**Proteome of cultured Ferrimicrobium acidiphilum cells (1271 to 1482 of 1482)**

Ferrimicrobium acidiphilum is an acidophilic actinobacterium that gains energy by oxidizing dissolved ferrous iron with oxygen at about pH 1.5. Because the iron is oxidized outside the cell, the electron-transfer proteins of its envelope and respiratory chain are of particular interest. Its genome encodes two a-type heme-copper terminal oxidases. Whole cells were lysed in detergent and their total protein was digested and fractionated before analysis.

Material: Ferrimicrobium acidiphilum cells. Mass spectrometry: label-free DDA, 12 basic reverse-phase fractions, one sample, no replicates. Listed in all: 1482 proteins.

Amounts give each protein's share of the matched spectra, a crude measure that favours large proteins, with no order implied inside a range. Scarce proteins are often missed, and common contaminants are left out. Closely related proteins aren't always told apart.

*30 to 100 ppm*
gene,protein id,name
aceC,A0A0D8FQH9,GDP-mannose:cellobiosyl-diphosphopolyprenol alpha-mannosyltransferase
acoA2,A0A0D8FWH8,"Acetoin:2,6-dichlorophenolindophenol oxidoreductase subunit alpha"
addA,A0A0D8FW74,DNA 3'-5' helicase
addB,A0A0D8FX27,ATP-dependent helicase/deoxyribonuclease subunit B
adh,A0A0D8FW70,Alcohol dehydrogenase
argD,A0A0D8FPV9,Acetylornithine aminotransferase
aroE,A0A0D8FXQ3,Shikimate dehydrogenase (NADP(+))
atpB,A0A0D8FW98,ATP synthase subunit a
bbsG,A0A0D8FZ01,(R)-benzylsuccinyl-CoA dehydrogenase
cbiH,A0A0D8FXZ6,Cobalt-precorrin-3B C(17)-methyltransferase
cbiL,A0A0D8FVT0,Cobalt-precorrin-2 C(20)-methyltransferase
ccmC,A0A0D8FSX3,Heme exporter protein C
cdhA,A0A0D8FVF0,Caffeine dehydrogenase subunit alpha
cheA,A0A0D8FUG2,histidine kinase
cls,A0A0D8FXW0,phospholipase D
coaBC,A0A0D8FTT0,Coenzyme A biosynthesis bifunctional protein CoaBC
cobL,A0A0D8FXS5,"Precorrin-6Y C(5,15)-methyltransferase [decarboxylating]"
cobP,A0A0D8FUV9,Adenosylcobinamide kinase
cobQ2,A0A0D8FTU4,Cobyric acid synthase
cofC,A0A0D8FYK8,2-phospho-L-lactate guanylyltransferase
cpdA,A0A0D8FXV5,"3',5'-cyclic adenosine monophosphate phosphodiesterase CpdA"
cphB,A0A0D8FUH3,Cyanophycinase
cutA,A0A0D8FW38,Divalent-cation tolerance protein CutA
dbpA1,A0A0D8FXK7,ATP-dependent RNA helicase DbpA
desK2,A0A0D8FT34,Sensor histidine kinase DesK
devR2,A0A0D8FTX0,Transcriptional regulatory protein DevR (DosR)
dgt,A0A0D8FSV6,Deoxyguanosinetriphosphate triphosphohydrolase
dnaJ1,A0A0D8FWD3,Chaperone protein DnaJ
dosP,A0A0D8FRP7,Oxygen sensor protein DosP
fdhD,A0A0D8FX74,Sulfur carrier protein FdhD
FEAC_01420,A0A0D8FY56,Cytoskeleton protein RodZ-like C-terminal domain-containing protein
FEAC_01480,A0A0D8FYB2,CAAX amino terminal protease self-immunity
FEAC_01760,A0A0D8FYL2,Putative glutaredoxin.1
FEAC_03650,A0A0D8FYW7,Acetyltransferase (GNAT) family protein
FEAC_03820,A0A0D8FYD5,PspA-associated domain-containing protein
FEAC_03940,A0A0D8FWV9,"Ribbon-helix-helix protein, copG family"
FEAC_04880,A0A0D8FX07,Glycosyl transferases group 1
FEAC_04930,A0A0D8FX12,Type-4 uracil-DNA glycosylase
FEAC_05010,A0A0D8FWW7,Thioesterase superfamily protein
FEAC_05350,A0A0D8FXB9,YbaK / prolyl-tRNA synthetases associated domain protein
FEAC_05400,A0A0D8FXC4,"(2E,6E)-farnesyl diphosphate synthase"
FEAC_05590,A0A0D8FX67,Class I SAM-dependent methyltransferase
FEAC_05620,A0A0D8FX21,Major facilitator superfamily protein
FEAC_05840,A0A0D8FYK5,N-acetyltransferase domain-containing protein
FEAC_06290,A0A0D8FWN2,Putative periplasmic esterase
FEAC_06410,A0A0D8FYM3,NfeD-like C-terminal domain-containing protein
FEAC_08010,A0A0D8FYF9,F0F1 ATP synthase subunit B
FEAC_09060,A0A0D8FYK4,Uncharacterized protein
FEAC_09170,A0A0D8FVB7,eCIS core domain-containing protein
FEAC_09200,A0A0D8FVA9,Phage tail protein
FEAC_09480,A0A0D8FVW9,PilZ domain protein
FEAC_10760,A0A0D8FVJ7,Antitoxin
FEAC_11490,A0A0D8FUQ9,Succinate dehydrogenase/fumarate reductase iron-sulfur subunit
FEAC_11760,A0A0D8FUU7,DNA-binding transcriptional regulator EnvR
FEAC_11770,A0A0D8FVA4,Uncharacterized protein
FEAC_12450,A0A0D8FUY2,Chemotaxis phosphatase CheX-like domain-containing protein
FEAC_14030,A0A0D8FUW4,Uncharacterized protein
FEAC_14070,A0A0D8FUF2,Transposase IS116/IS110/IS902 family protein
FEAC_14150,A0A0D8FV12,Uncharacterized protein
FEAC_14880,A0A0D8FUB9,Enterobactin exporter EntS
FEAC_15160,A0A0D8FUX1,Uncharacterized protein
FEAC_16240,A0A0D8FWB0,Putative FAD-linked oxidoreductase
FEAC_16440,A0A0D8FTF5,Nickel pincer cofactor biosynthesis protein LarC
FEAC_16970,A0A0D8FWI0,Uncharacterized protein
FEAC_17450,A0A0D8FTB3,Antitoxin VapB11
FEAC_17770,A0A0D8FVY9,Calcineurin-like phosphoesterase superfamily domain protein
FEAC_18180,A0A0D8FTK7,"Holin-X, holin superfamily III"
FEAC_18230,A0A0D8FTL1,Transcriptional regulator PadR-like family protein
FEAC_18350,A0A0D8FT68,DUF2029 domain-containing protein
FEAC_18680,A0A0D8FTV9,glutamate formimidoyltransferase
FEAC_19890,A0A0D8FTK0,Fic/DOC family protein
FEAC_20400,A0A0D8FSB6,Uncharacterized protein
FEAC_21860,A0A0D8FS46,Putative HTH-type transcriptional regulator
FEAC_22520,A0A0D8FUM6,Uncharacterized protein
FEAC_23080,A0A0D8FRM0,Choice-of-anchor A domain-containing protein
FEAC_23660,A0A0D8FUF9,Putative oxidoreductasec
FEAC_23840,A0A0D8FUH4,"Glycosyl-4,4'-diaponeurosporenoate acyltransferase"
FEAC_24370,A0A0D8FRQ9,Flavin reductase like domain protein
FEAC_26500,A0A0D8FTP4,Nuclease SbcCD subunit D
FEAC_27390,A0A0D8FQI3,"2-succinyl-6-hydroxy-2, 4-cyclohexadiene-1-carboxylate synthase"
FEAC_27540,A0A0D8FRB9,Uncharacterized protein
FEAC_27780,A0A0D8FQS2,Helix-turn-helix domain protein
FEAC_29510,A0A0D8FPX0,Anaerobic benzoate catabolism transcriptional regulator
fgd1,A0A0D8FT61,F420-dependent glucose-6-phosphate dehydrogenase
fhaB,A0A0D8FWB4,FHA domain-containing protein FhaB
fliM,A0A0D8FTI5,Flagellar motor switch protein FliM
folK,A0A0D8FVK4,2-amino-4-hydroxy-6-hydroxymethyldihydropteridine diphosphokinase
ftsE,A0A0D8FVD8,Cell division ATP-binding protein FtsE
galE,A0A0D8FXQ9,UDP-glucose 4-epimerase
garK,A0A0D8FWE6,Glycerate 2-kinase
glmU1,A0A0D8FW64,Bifunctional protein GlmU
glpA,A0A0D8FT75,Anaerobic glycerol-3-phosphate dehydrogenase subunit A
glpC2,A0A0D8FUH6,Anaerobic glycerol-3-phosphate dehydrogenase subunit C
gltB2,A0A0D8FW44,Glutamate synthase
gmr1,A0A0D8FXX2,Cyclic di-GMP phosphodiesterase Gmr
gmr3,A0A0D8FV49,Cyclic di-GMP phosphodiesterase Gmr
gmr6,A0A0D8FRZ0,Cyclic di-GMP phosphodiesterase Gmr
hemH,A0A0D8FWQ5,Coproporphyrin III ferrochelatase
hipB,A0A0D8FTC1,Antitoxin HipB
hisC,A0A0D8FSM4,Histidinol-phosphate aminotransferase
hisI,A0A0D8FRN6,Phosphoribosyl-AMP cyclohydrolase
hutH,A0A0D8FXW1,Histidine ammonia-lyase
hutI,A0A0D8FUI9,Imidazolonepropionase
ilvX1,A0A0D8FU94,Putative acetolactate synthase large subunit IlvX
ilvX2,A0A0D8FTX8,Putative acetolactate synthase large subunit IlvX
mdcC,A0A0D8FTR2,Malonate decarboxylase acyl carrier protein
mdeA,A0A0D8FTR6,Methionine gamma-lyase
mdlY,A0A0D8FUW6,Mandelamide hydrolase
menH,A0A0D8FRC3,"2-succinyl-6-hydroxy-2, 4-cyclohexadiene-1-carboxylate synthase"
mmgC6,A0A0D8FQM2,Acyl-CoA dehydrogenase
mqnC,A0A0D8FX60,FO synthase
mreB2,A0A0D8FV60,Rod shape-determining protein MreB
murC1,A0A0D8FTW2,Lipid II isoglutaminyl synthase (glutamine-hydrolyzing) subunit MurT
nadK,A0A0D8FXN1,NAD kinase
nfo,A0A0D8FX92,Probable endonuclease 4
nreB,A0A0D8FVN6,Oxygen sensor histidine kinase NreB
nusB,A0A0D8FU72,Transcription antitermination protein NusB
oppC1,A0A0D8FX91,Oligopeptide transport system permease protein OppC
oppC2,A0A0D8FYW6,Oligopeptide transport system permease protein OppC
pdhC1,A0A0D8FWS1,Dihydrolipoyllysine-residue acetyltransferase component of pyruvate dehydrogenase complex
pgsA,A0A0D8FYW2,CDP-diacylglycerol--glycerol-3-phosphate 3-phosphatidyltransferase
pheA1,A0A0D8FTF4,Prephenate dehydratase
pimB2,A0A0D8FTE8,GDP-mannose-dependent alpha-(1-6)-phosphatidylinositol monomannoside mannosyltransferase
pknB2,A0A0D8FS20,non-specific serine/threonine protein kinase
pleD,A0A0D8FRH8,Response regulator PleD
pnbA,A0A0D8FW75,Carboxylic ester hydrolase
priA1,A0A0D8FVR5,Primosomal protein N
pth,A0A0D8FVC3,Peptidyl-tRNA hydrolase
ptsI,A0A0D8FQ28,Phosphoenolpyruvate-protein phosphotransferase
rnc,A0A0D8FVP9,Ribonuclease 3
rnhA,A0A0D8FYI5,ribonuclease H
rpiR,A0A0D8FVC1,HTH-type transcriptional regulator RpiR
rpmA,A0A0D8FYG4,Large ribosomal subunit protein bL27
rpmD,A0A0D8FWZ1,Large ribosomal subunit protein uL30
rpsK,A0A0D8FX66,Small ribosomal subunit protein uS11
rsmA,A0A0D8FX85,Ribosomal RNA small subunit methyltransferase A
rsmG,A0A0D8FTJ6,Ribosomal RNA small subunit methyltransferase G
sgcQ,A0A0D8FR08,Putative sgc region protein SgcQ
sigX,A0A0D8FTH7,RNA polymerase sigma factor SigX
soj,A0A0D8FT42,Sporulation initiation inhibitor protein Soj
sugB,A0A0D8FQW1,Trehalose transport system permease protein SugB
tagG,A0A0D8FUZ5,Transport permease protein
tgt,A0A0D8FYV2,Queuine tRNA-ribosyltransferase
treA,A0A0D8FQG3,Trehalose-6-phosphate hydrolase
ubiE4,A0A0D8FTQ8,Demethylmenaquinone methyltransferase
ulaF,A0A0D8FSC0,L-ribulose-5-phosphate 4-epimerase UlaF
uvrD2,A0A0D8FR84,DNA 3'-5' helicase
vapC2,A0A0D8FR16,Ribonuclease VapC
xerC3,A0A0D8FWW4,Tyrosine recombinase XerC
xylB,A0A0D8FQI2,Xylulose kinase
xynB,A0A0D8FQZ2,Beta-xylosidase
yadH,A0A0D8FVH8,Transport permease protein
ybeZ,A0A0D8FRR5,PhoH-like protein
ydaF1,A0A0D8FW25,Putative ribosomal N-acetyltransferase YdaF
ydbC2,A0A0D8FUD7,Putative oxidoreductase YdbC
ydgJ,A0A0D8FTM3,Putative oxidoreductase YdgJ
yhhW,A0A0D8FYC3,"Quercetin 2,3-dioxygenase"
yidA1,A0A0D8FTR8,Sugar phosphatase YidA
yjjL,A0A0D8FS04,L-galactonate transporter
ylmA,A0A0D8FRX3,Putative ABC transporter ATP-binding protein YlmA
yrrT,A0A0D8FTY1,Putative methyltransferase YrrT
ywlC,A0A0D8FWA2,L-threonylcarbamoyladenylate synthase

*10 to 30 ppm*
gene,accession,name
adrB,A0A0D8FR80,Putative cyclic-di-GMP phosphodiesterase AdrB
arsB,A0A0D8FXN2,Arsenical pump membrane protein
ccpA1,A0A0D8FRZ4,Catabolite control protein A
cobH,A0A0D8FYX4,Precorrin-8X methylmutase
cobQ1,A0A0D8FWT6,Lipid II isoglutaminyl synthase (glutamine-hydrolyzing) subunit GatD
cysE,A0A0D8FQY3,Serine acetyltransferase
czrA2,A0A0D8FSF3,HTH-type transcriptional repressor CzrA
dnaX1,A0A0D8FXG8,DNA polymerase III subunit tau
dut,A0A0D8FSH3,dUTP diphosphatase
epsE1,A0A0D8FY78,Type II secretion system protein E
FEAC_02660,A0A0D8FY54,Phosphatidylinositol mannoside acyltransferase
FEAC_02990,A0A0D8FYV4,Uncharacterized protein
FEAC_03270,A0A0D8FXL0,Uncharacterized protein
FEAC_05300,A0A0D8FXB3,Nitrogen regulatory protein P-II
FEAC_06360,A0A0D8FYM2,VWA domain containing CoxE-like protein
FEAC_06700,A0A0D8FWQ6,Uncharacterized protein
FEAC_06840,A0A0D8FWA8,Uncharacterized protein
FEAC_08840,A0A0D8FVZ8,Toxin-antitoxin system protein
FEAC_09160,A0A0D8FWA7,T4-like virus tail tube protein gp19
FEAC_11790,A0A0D8FUT5,FMN-binding domain protein
FEAC_16930,A0A0D8FTK4,ThiS family protein
FEAC_19980,A0A0D8FSL3,Uncharacterized protein
FEAC_20940,A0A0D8FV30,Hemerythrin HHE cation binding domain protein
FEAC_21190,A0A0D8FV55,Creatinine amidohydrolase
FEAC_23150,A0A0D8FUJ2,Putative metallo-hydrolase
FEAC_24520,A0A0D8FRS4,DUF1707 domain-containing protein
FEAC_27650,A0A0D8FQC2,ATPase family associated with various cellular activities (AAA)
FEAC_27800,A0A0D8FQD7,N-acetyltransferase domain-containing protein
FEAC_28840,A0A0D8FQH0,Uncharacterized protein
fliF,A0A0D8FWE5,Flagellar M-ring protein
fliP,A0A0D8FTI7,Flagellar biosynthetic protein FliP
furA,A0A0D8FQA1,Transcriptional regulator FurA
gltC2,A0A0D8FU82,HTH-type transcriptional regulator GltC
kdpD3,A0A0D8FW04,histidine kinase
kdpE2,A0A0D8FT27,KDP operon transcriptional regulatory protein KdpE
mca2,A0A0D8FY75,Mycothiol S-conjugate amidase
menC,A0A0D8FWR5,o-succinylbenzoate synthase
nikB,A0A0D8FQF7,Nickel transport system permease protein NikB
nreC2,A0A0D8FWN9,Oxygen regulatory protein NreC
phbB,A0A0D8FTF2,Acetoacetyl-CoA reductase
rbsR,A0A0D8FWG8,Ribose operon repressor
recO,A0A0D8FRQ6,DNA repair protein RecO
rluB,A0A0D8FSC5,Pseudouridine synthase
ruvC,A0A0D8FXM8,Crossover junction endodeoxyribonuclease RuvC
spoVK,A0A0D8FWP3,Stage V sporulation protein K
sugC1,A0A0D8FTS2,Trehalose import ATP-binding protein SugC
tkt2,A0A0D8FW77,Transketolase
tlyA,A0A0D8FXV3,16S/23S rRNA (Cytidine-2'-O)-methyltransferase TlyA
ubiG1,A0A0D8FX16,Ubiquinone biosynthesis O-methyltransferase
yxlF,A0A0D8FU11,Putative ABC transporter ATP-binding protein YxlF